**Prpf40b – Pre-mRNA-processing factor 40 homolog B, Rattus norvegicus**

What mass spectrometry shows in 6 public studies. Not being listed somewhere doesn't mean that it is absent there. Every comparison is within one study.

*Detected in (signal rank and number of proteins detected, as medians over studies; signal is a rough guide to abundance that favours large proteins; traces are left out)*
* spermatids	rank 2800 of 4200 (1 study)
* spermatocytes	rank 2800 of 4300 (1 study)
* heart primordium	rank 4000 of 7200 (1 study)
* testis	rank 3600 of 5600 (1 study)
* cardiomyocytes	rank 3600 of 5500 (1 study)
* primitive heart tube	rank 4700 of 7100 (1 study)
* neurointermediate lobe of pituitary	rank 5000 of 7800 (1 study)
* INS-1E cells	rank 6300 of 10000 (1 study)

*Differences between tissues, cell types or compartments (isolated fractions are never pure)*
* membrane fraction vs total lysate, in Rattus norvegicus INS-1E cells: 2.2-fold higher (n=3)
* nucleus vs total lysate, in Rattus norvegicus INS-1E cells: 1.8-fold higher (n=3)